l(2)34Fc (Defense protein l(2)34Fc) in Drosophila melanogaster

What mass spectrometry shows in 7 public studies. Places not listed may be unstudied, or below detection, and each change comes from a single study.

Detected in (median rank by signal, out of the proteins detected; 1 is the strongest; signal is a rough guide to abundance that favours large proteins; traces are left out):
prepupa; no. 720 of 6900 (1 study)
head; no. 940 of 5800 (2 studies, 920 to 960)
larva; no. 920 of 5100 (2 studies, 290 to 1500)
whole body; no. 1000 of 4900 (2 studies, 910 to 1100)

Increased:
indirect flight muscles of adult Drosophila melanogaster; salm knockdown vs wild type: 1.6× (n=2)

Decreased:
dissected guts of adult female Drosophila melanogaster; P. entomophila infection (16 h) vs uninfected: 1.7× (n=5)

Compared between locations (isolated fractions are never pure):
Drosophila melanogaster; jump muscle vs flight muscle: 1.5× higher (n=2)